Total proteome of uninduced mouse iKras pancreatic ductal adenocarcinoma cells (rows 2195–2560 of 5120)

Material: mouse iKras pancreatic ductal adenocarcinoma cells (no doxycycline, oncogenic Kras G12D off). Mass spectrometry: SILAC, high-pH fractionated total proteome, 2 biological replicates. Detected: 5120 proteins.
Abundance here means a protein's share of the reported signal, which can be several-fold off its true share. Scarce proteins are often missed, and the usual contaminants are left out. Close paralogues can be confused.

gene,description,amount (ppm)
Bud31,Protein BUD31 homolog,29
Fhod1,FH1/FH2 domain-containing protein 1,29
Ca13,Carbonic anhydrase 13,29
Nvl,Nuclear valosin-containing protein-like,29
Nherf2,Na(+)/H(+) exchange regulatory cofactor NHE-RF2,29
Drap1,Dr1-associated corepressor,29
Rabep2,Rab GTPase-binding effector protein 2,29
Gigyf2,GRB10-interacting GYF protein 2,29
Phf6,PHD finger protein 6,29
Glyr1,Cytokine-like nuclear factor N-PAC,29
Tollip,Toll-interacting protein,29
Pogz,Pogo transposable element with ZNF domain,29
Rpf2,Ribosome production factor 2 homolog,29
Uprt,Uracil phosphoribosyltransferase homolog,29
Plaur,Urokinase plasminogen activator surface receptor,29
Mrpl21,Large ribosomal subunit protein bL21m,29
Cc2d1b,Coiled-coil and C2 domain-containing protein 1B,29
Map2k4,Dual specificity mitogen-activated protein kinase kinase 4,29
Wdr75,WD repeat-containing protein 75,29
Micu2,"Calcium uptake protein 2, mitochondrial",29
Hdgfl2,Hepatoma-derived growth factor-related protein 2,29
Sdf2l1,Stromal cell-derived factor 2-like protein 1,28
Rab18,Ras-related protein Rab-18,28
Map4k4,Mitogen-activated protein kinase kinase kinase kinase 4,28
Ndufa13,NADH dehydrogenase [ubiquinone] 1 alpha subcomplex subunit 13,28
Nxn,Nucleoredoxin,28
Man2b2,Epididymis-specific alpha-mannosidase,28
Pin4,Peptidyl-prolyl cis-trans isomerase NIMA-interacting 4,28
Mphosph10,U3 small nucleolar ribonucleoprotein protein MPP10,28
Myo5b,Unconventional myosin-Vb,28
Hat1,Histone acetyltransferase type B catalytic subunit,28
Baiap2,BAR/IMD domain-containing adapter protein 2,28
Palld,Palladin,28
Armc10,Armadillo repeat-containing protein 10,28
Paf1,RNA polymerase II-associated factor 1 homolog,28
Pds5b,Sister chromatid cohesion protein PDS5 homolog B,28
Dek,Protein DEK,28
Pak1ip1,p21-activated protein kinase-interacting protein 1,28
Gemin4,Gem (Nuclear organelle) associated protein 4,28
Exoc2,Exocyst complex component 2,28
Ebna1bp2,Probable rRNA-processing protein EBP2,28
Ttc38,Tetratricopeptide repeat protein 38,28
Psmg3,Proteasome assembly chaperone 3,28
Lzic,Protein LZIC,28
Pter,N-acetyltaurine hydrolase,28
Gcc2,GRIP and coiled-coil domain-containing protein 2,28
Rictor,Rapamycin-insensitive companion of mTOR,28
Nfkb1,Nuclear factor NF-kappa-B p105 subunit,28
Ubxn6,UBX domain-containing protein 6,28
Fgd3,"FYVE, RhoGEF and PH domain-containing protein 3",28
Suox,"Sulfite oxidase, mitochondrial",28
Gapvd1,GTPase-activating protein and VPS9 domain-containing protein 1,28
Qrich1,Transcriptional regulator QRICH1,27
Eml1,Echinoderm microtubule-associated protein-like 1,27
Ufl1,E3 UFM1-protein ligase 1,27
Oxr1,Oxidation resistance protein 1,27
Thoc5,THO complex subunit 5 homolog,27
Ik,Protein Red,27
Cnpy4,Protein canopy homolog 4,27
Fam83h,Protein FAM83H,27
Cwf19l1,CWF19-like protein 1,27
Vps51,Vacuolar protein sorting-associated protein 51 homolog,27
Vps52,Vacuolar protein sorting-associated protein 52 homolog,27
Ube2e1,Ubiquitin-conjugating enzyme E2 E1,27
A2BFA6,,27
Fam136a,Protein FAM136A,27
Myh10,Myosin-10,27
Zng1,Zinc-regulated GTPase metalloprotein activator 1,27
Vamp8,Vesicle-associated membrane protein 8,27
Selenof,Selenoprotein F,27
Myo10,Unconventional myosin-X,27
Exoc6b,Exocyst complex component 6B,27
Lsm3,U6 snRNA-associated Sm-like protein LSm3,27
Rbbp9,Serine hydrolase RBBP9,27
Rbm22,Pre-mRNA-splicing factor RBM22,27
Stx5,Syntaxin-5,27
Thbs1,Thrombospondin-1,27
Tial1,Nucleolysin TIAR,27
Mrps18b,Small ribosomal subunit protein mS40,27
Prmt3,Protein arginine N-methyltransferase 3,27
Dr1,Protein Dr1,27
Gatd3,"Glutamine amidotransferase-like class 1 domain-containing protein 3, mitochondrial",27
Procr,Endothelial protein C receptor,27
Taok3,Serine/threonine-protein kinase TAO3,27
Ints4,Integrator complex subunit 4,27
Xab2,Pre-mRNA-splicing factor SYF1,27
Snx18,Sorting nexin-18,27
Q9CYI0,Protein Njmu-R1,27
Heatr6,HEAT repeat-containing protein 6,27
Otud6b,Deubiquitinase OTUD6B,27
Rabggta,Geranylgeranyl transferase type-2 subunit alpha,26
Sec22b,Vesicle-trafficking protein SEC22b,26
Pex5,Peroxisomal targeting signal 1 receptor,26
Eif4g3,Eukaryotic translation initiation factor 4 gamma 3,26
Ufm1,Ubiquitin-fold modifier 1,26
Rab5b,Ras-related protein Rab-5B,26
Acot2,"Acyl-coenzyme A thioesterase 2, mitochondrial",26
Wdr36,WD repeat domain 36,26
Cog3,Conserved oligomeric Golgi complex subunit 3,26
Exosc10,Exosome complex component 10,26
Elp3,Elongator complex protein 3,26
Nol11,Nucleolar protein 11,26
Eif2ak2,"Interferon-induced, double-stranded RNA-activated protein kinase",26
Bcl2l13,Bcl-2-like protein 13,26
Cirbp,Cold-inducible RNA-binding protein,26
Vps28,Vacuolar protein sorting-associated protein 28 homolog,26
Ints5,Integrator complex subunit 5,26
Cdh2,Cadherin-2,26
Exoc5,Exocyst complex component 5,26
Cldn18,Claudin-18,26
Wdr18,WD repeat-containing protein 18,26
Commd4,COMM domain-containing protein 4,26
Scrn3,Secernin-3,26
Acp6,Lysophosphatidic acid phosphatase type 6,26
Lrba,Lipopolysaccharide-responsive and beige-like anchor protein,26
Cux1,Homeobox protein cut-like 1,26
Slc25a1,"Tricarboxylate transport protein, mitochondrial",26
Apaf1,Apoptotic protease-activating factor 1,26
Mrps31,Small ribosomal subunit protein mS31,26
Sh3d19,SH3 domain-containing protein 19,26
Tns3,Tensin-3,25
Nt5dc3,5'-nucleotidase domain-containing protein 3,25
Lactb2,Endoribonuclease LACTB2,25
Ybx3,Y-box-binding protein 3,25
Rheb,GTP-binding protein Rheb,25
Ncor1,Nuclear receptor corepressor 1,25
Sult2b1,Sulfotransferase 2B1,25
Polr2e,"DNA-directed RNA polymerases I, II, and III subunit RPABC1",25
Skt,Sickle tail protein,25
Vps36,Vacuolar protein-sorting-associated protein 36,25
Akr1b10,aldose reductase,25
Mrps35,Small ribosomal subunit protein mS35,25
Jpt1,Jupiter microtubule associated homolog 1,25
Bicd2,Protein bicaudal D homolog 2,25
Wapl,Wings apart-like protein homolog,25
Znf706,Zinc finger protein 706,25
Pex19,Peroxisomal biogenesis factor 19,25
Ncbp2,Nuclear cap-binding protein subunit 2,25
Galk2,N-acetylgalactosamine kinase,25
Cox6c,Cytochrome c oxidase subunit 6C,25
Fermt1,Fermitin family homolog 1,25
Tatdn1,Deoxyribonuclease TATDN1,25
Eef1akmt1,EEF1A lysine methyltransferase 1,25
Ctnnbl1,Beta-catenin-like protein 1,25
Mtarc2,Mitochondrial amidoxime reducing component 2,25
Smyd5,Protein-lysine N-trimethyltransferase SMYD5,25
Mob1a,MOB kinase activator 1A,25
Get4,Golgi to ER traffic protein 4 homolog,25
Txndc12,Thioredoxin domain-containing protein 12,25
Raph1,Ras association (RalGDS/AF-6) and pleckstrin homology domains 1,25
Map2k3,Dual specificity mitogen-activated protein kinase kinase 3,25
Ppox,Protoporphyrinogen oxidase,25
Eci2,Enoyl-CoA delta isomerase 2,25
Arfip2,Arfaptin-2,25
Rnf2,E3 ubiquitin-protein ligase RING2,25
Cog2,Conserved oligomeric Golgi complex subunit 2,25
Hip1r,Huntingtin-interacting protein 1-related protein,25
Vps13c,Intermembrane lipid transfer protein VPS13C,25
Faf1,FAS-associated factor 1,25
Thoc1,THO complex subunit 1,25
Vcpip1,Deubiquitinating protein VCPIP1,25
Camk1,Calcium/calmodulin-dependent protein kinase type 1,25
Dpf2,Zinc finger protein ubi-d4,25
Ampd2,AMP deaminase 2,25
Psmd9,26S proteasome non-ATPase regulatory subunit 9,25
Sec24d,"SEC24 homolog D, COPII coat complex component",25
Nudcd3,NudC domain-containing protein 3,24
Znf622,Cytoplasmic 60S subunit biogenesis factor ZNF622,24
Rab34,Ras-related protein Rab-34,24
Pdxk,Pyridoxal kinase,24
Nek7,Serine/threonine-protein kinase Nek7,24
Nfu1,"NFU1 iron-sulfur cluster scaffold homolog, mitochondrial",24
Plin2,Perilipin-2,24
Ntmt1,N-terminal Xaa-Pro-Lys N-methyltransferase 1,24
Epb41l1,Band 4.1-like protein 1,24
Prrc2c,Protein PRRC2C,24
Trmt61a,tRNA (adenine(58)-N(1))-methyltransferase catalytic subunit TRMT61A,24
Mak16,Protein MAK16 homolog,24
Cdk5rap3,CDK5 regulatory subunit-associated protein 3,24
Ppig,Peptidyl-prolyl cis-trans isomerase G,24
Tbc1d17,TBC1 domain family member 17,24
Pepd,Xaa-Pro dipeptidase,24
Stx7,Syntaxin-7,24
Pakap,PALM2-AKAP2 fusion protein,24
Map1s,Microtubule-associated protein 1S,24
Ecd,Protein ecdysoneless homolog,24
Las1l,Ribosomal biogenesis protein LAS1L,24
Ctc1,CST complex subunit CTC1,24
Mrpl4,Large ribosomal subunit protein uL4m,24
Arhgap17,Rho GTPase-activating protein 17,24
Ppme1,Protein phosphatase methylesterase 1,24
Ago2,Protein argonaute-2,24
Mcc,Mutated in colorectal cancers,24
Coasy,Bifunctional coenzyme A synthase,24
Lamtor4,Ragulator complex protein LAMTOR4,24
Elp4,Elongator complex protein 4,24
Shq1,Protein SHQ1 homolog,24
Utp3,Something about silencing protein 10,24
Ykt6,Synaptobrevin homolog YKT6,24
Letm1,Mitochondrial proton/calcium exchanger protein,24
Ndufa11,NADH dehydrogenase [ubiquinone] 1 alpha subcomplex subunit 11,24
Stam,Signal transducing adapter molecule 1,24
Luc7l,Putative RNA-binding protein Luc7-like 1,24
Zc3h14,Zinc finger CCCH domain-containing protein 14,24
Mid1ip1,Mid1-interacting protein 1,24
Vsig1,V-set and immunoglobulin domain-containing protein 1,24
Inpp1,Inositol polyphosphate 1-phosphatase,24
Fam114a1,Protein Noxp20,24
Zcchc8,Zinc finger CCHC domain-containing protein 8,24
Pcmt1,Protein-L-isoaspartate(D-aspartate) O-methyltransferase,23
Nmt2,Glycylpeptide N-tetradecanoyltransferase 2,23
Snx15,Sorting nexin-15,23
Rae1,mRNA export factor,23
Ifi204,Interferon-activable protein 204,23
Wdr48,WD repeat-containing protein 48,23
Mrps26,Small ribosomal subunit protein mS26,23
Dnaja3,"DnaJ homolog subfamily A member 3, mitochondrial",23
Dhrs1,Dehydrogenase/reductase SDR family member 1,23
Rfc5,Replication factor C subunit 5,23
Ssbp1,"Single-stranded DNA-binding protein, mitochondrial",23
Sntb2,Beta-2-syntrophin,23
Champ1,Chromosome alignment-maintaining phosphoprotein 1,23
Pard6b,Partitioning defective 6 homolog beta,23
Stau1,Double-stranded RNA-binding protein Staufen homolog 1,23
Srp19,Signal recognition particle 19 kDa protein,23
Thoc6,THO complex subunit 6 homolog,23
Htra1,Serine protease HTRA1,23
Srrm1,Serine/arginine repetitive matrix protein 1,23
Rpe,Ribulose-phosphate 3-epimerase,23
Polr1c,DNA-directed RNA polymerases I and III subunit RPAC1,23
Ppil4,Peptidyl-prolyl cis-trans isomerase-like 4,23
Snx27,Sorting nexin-27,23
Hsdl2,Hydroxysteroid dehydrogenase-like protein 2,23
Rps6ka1,Ribosomal protein S6 kinase alpha-1,23
Rpa3,Replication protein A 14 kDa subunit,23
Sh3kbp1,SH3 domain-containing kinase-binding protein 1,23
Hsd17b11,Estradiol 17-beta-dehydrogenase 11,23
Ctdp1,RNA polymerase II subunit A C-terminal domain phosphatase,23
Edc3,Enhancer of mRNA-decapping protein 3,23
Pacsin3,Protein kinase C and casein kinase II substrate protein 3,23
Dennd10,DENN domain-containing protein 10,23
Acsl5,Long-chain-fatty-acid--CoA ligase 5,23
Rin1,Ras and Rab interactor 1,23
Ube2d1,Ubiquitin-conjugating enzyme E2 D1,23
Tbck,TBC domain-containing protein kinase-like protein,23
Cebpz,CCAAT/enhancer-binding protein zeta,23
Txlna,Alpha-taxilin,23
Uck2,Uridine-cytidine kinase 2,23
Ocrl,Inositol polyphosphate 5-phosphatase OCRL,23
Ppm1f,Protein phosphatase 1F,23
Cnot9,CCR4-NOT transcription complex subunit 9,23
Ube2a,Ubiquitin-conjugating enzyme E2 A,23
Txndc9,Thioredoxin domain-containing protein 9,23
Abhd11,sn-1-specific diacylglycerol lipase ABHD11,23
Cdc16,Cell division cycle protein 16 homolog,23
Naxe,NAD(P)H-hydrate epimerase,23
Ppat,Amidophosphoribosyltransferase,22
Ppfia1,Ppfia1 protein,22
Pus7,Pseudouridylate synthase 7 homolog,22
Pcnp,PEST proteolytic signal-containing nuclear protein,22
Tmed9,Transmembrane emp24 domain-containing protein 9,22
Serpine1,Plasminogen activator inhibitor 1,22
Lsm4,U6 snRNA-associated Sm-like protein LSm4,22
Smad2,Mothers against decapentaplegic homolog 2,22
Aatf,Protein AATF,22
Tor1b,Torsin-1B,22
Baz2b,Bromodomain adjacent to zinc finger domain protein 2B,22
Nubp2,Cytosolic Fe-S cluster assembly factor NUBP2,22
Mettl13,eEF1A lysine and N-terminal methyltransferase,22
Q9D937,Uncharacterized protein C11orf98 homolog,22
Prxl2a,Peroxiredoxin-like 2A,22
Heatr3,HEAT repeat-containing protein 3,22
Usp3,Ubiquitin carboxyl-terminal hydrolase 3,22
Filip1l,Filamin A-interacting protein 1-like,22
Steep1,STING ER exit protein,22
Gnl1,Guanine nucleotide-binding protein-like 1,22
Iqch,IQ domain-containing protein H,22
Golga3,Golgin subfamily A member 3,22
Svil,Supervillin,22
Dcaf8,DDB1- and CUL4-associated factor 8,22
Irf2bp2,Interferon regulatory factor 2-binding protein 2,22
Card10,Caspase recruitment domain-containing protein 10,22
Arl8b,ADP-ribosylation factor-like protein 8B,22
Commd1,COMM domain-containing protein 1,22
Pecr,Peroxisomal trans-2-enoyl-CoA reductase,22
Otud4,OTU domain-containing protein 4,22
Crat,Carnitine O-acetyltransferase,22
Klhl22,Kelch-like protein 22,22
Dlgap4,Disks large-associated protein 4,22
Ankrd17,Ankyrin repeat domain-containing protein 17,22
Pdhx,"Pyruvate dehydrogenase protein X component, mitochondrial",22
Taco1,Translational activator of cytochrome c oxidase 1,22
Saal1,Protein SAAL1,22
Dock5,Dedicator of cytokinesis protein 5,22
Ltn1,E3 ubiquitin-protein ligase listerin,22
Srsf9,Serine/arginine-rich splicing factor 9,22
Lman1,Protein ERGIC-53,22
Htra2,"Serine protease HTRA2, mitochondrial",22
Hs1bp3,HCLS1-binding protein 3,22
Apool,MICOS complex subunit Mic27,22
Rasa3,Ras GTPase-activating protein 3,22
Chuk,Inhibitor of nuclear factor kappa-B kinase subunit alpha,22
Top1,DNA topoisomerase 1,22
Strn4,Striatin-4,22
Arhgef12,Rho guanine nucleotide exchange factor 12,22
Bcs1l,Mitochondrial chaperone BCS1,22
Mad2l1,Mitotic spindle assembly checkpoint protein MAD2A,22
Ndel1,Nuclear distribution protein nudE-like 1,22
Unc5b,Netrin receptor UNC5B,22
Nucb2,Nucleobindin-2,21
Neu1,Sialidase-1,21
Chp1,Calcineurin B homologous protein 1,21
Rcor1,REST corepressor 1,21
Wdr82,WD repeat-containing protein 82,21
Ciao2b,Cytosolic iron-sulfur assembly component 2B,21
Aaas,Aladin,21
Bcr,Breakpoint cluster region protein,21
Pde4dip,Myomegalin,21
Trappc8,Trafficking protein particle complex 8,21
Ssu72,RNA polymerase II subunit A C-terminal domain phosphatase SSU72,21
Srpk2,SRSF protein kinase 2,21
Ufd1,Ubiquitin recognition factor in ER-associated degradation protein 1,21
Arfgef2,Brefeldin A-inhibited guanine nucleotide-exchange protein 2,21
Fryl,FRY like transcription coactivator,21
Hsd17b7,3-keto-steroid reductase/17-beta-hydroxysteroid dehydrogenase 7,21
Mettl16,RNA N(6)-adenosine-methyltransferase METTL16,21
Nufip2,FMR1-interacting protein NUFIP2,21
Clpb,Mitochondrial disaggregase,21
Atg2b,Autophagy-related protein 2 homolog B,21
Anxa10,Annexin A10,21
Gopc,Golgi-associated PDZ and coiled-coil motif-containing protein,21
Pbrm1,Protein polybromo-1,21
Ndufa12,NADH dehydrogenase [ubiquinone] 1 alpha subcomplex subunit 12,21
Pik3ap1,Phosphoinositide 3-kinase adapter protein 1,21
Stat1,Signal transducer and activator of transcription 1,21
Aarsd1,Alanyl-tRNA editing protein Aarsd1,21
Mrps7,Small ribosomal subunit protein uS7m,21
Map4k5,Mitogen-activated protein kinase kinase kinase kinase 5,21
Ptgr3,Prostaglandin reductase-3,21
Isoc1,Isochorismatase domain-containing protein 1,21
Mrpl37,Large ribosomal subunit protein mL37,21
Prpf38b,Pre-mRNA-splicing factor 38B,21
Slc4a7,Sodium bicarbonate cotransporter 3,21
Lamb2,Laminin subunit beta-2,21
Mpp7,MAGUK p55 subfamily member 7,21
Dnaaf5,Dynein axonemal assembly factor 5,21
Arpin,Arpin,21
Kif11,Kinesin-like protein KIF11,21
Trio,Triple functional domain protein,21
Chd1,Chromodomain-helicase-DNA-binding protein 1,21
Exosc8,Exosome complex component RRP43,21
Fcho2,F-BAR domain only protein 2,21
Decr2,"Peroxisomal 2,4-dienoyl-CoA reductase [(3E)-enoyl-CoA-producing]",21
Mylk,"Myosin light chain kinase, smooth muscle",21
Fhip2a,FHF complex subunit HOOK interacting protein 2A,21
Rnps1,RNA-binding protein with serine-rich domain 1,21
Pdia5,Protein disulfide-isomerase A5,21
Erbin,Erbin,21
M6pr,Cation-dependent mannose-6-phosphate receptor,21
Mtch2,Mitochondrial carrier homolog 2,21
Sbf1,Myotubularin-related protein 5,21
Ece1,Endothelin-converting enzyme 1,21
Ddx50,ATP-dependent RNA helicase DDX50,21
Dhx38,Pre-mRNA-splicing factor ATP-dependent RNA helicase PRP16,21
Lyplal1,Lysophospholipase-like protein 1,21
Ssr4,Translocon-associated protein subunit delta,21